SCO6283 NAD(P)-binding domain-containing protein, Streptomyces coelicolor

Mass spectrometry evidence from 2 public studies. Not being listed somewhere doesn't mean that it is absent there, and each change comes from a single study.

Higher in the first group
  Streptomyces coelicolor colonies grown on SFM agar | strain 2H1A vs wild type | 4.3x (n=3)
  Streptomyces coelicolor colonies grown on SFM agar | strain 2H1I vs wild type | 13x (n=3)
  Streptomyces coelicolor colonies grown on SFM agar | strain 8H1B vs wild type | 10x (n=3)
  Streptomyces coelicolor colonies grown on SFM agar | strain 9H1A vs wild type | 16x (n=3)
  Streptomyces coelicolor colonies grown on SFM agar | strain 9H1B vs wild type | 5.4x (n=3)

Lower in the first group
  mycelium of Streptomyces coelicolor M1152 from batch fermentations vs mycelium of Streptomyces coelicolor M145 from batch fermentations | M1152 vs M145 at 33 h after inoculation | quantified only in M145 33 h (n=3)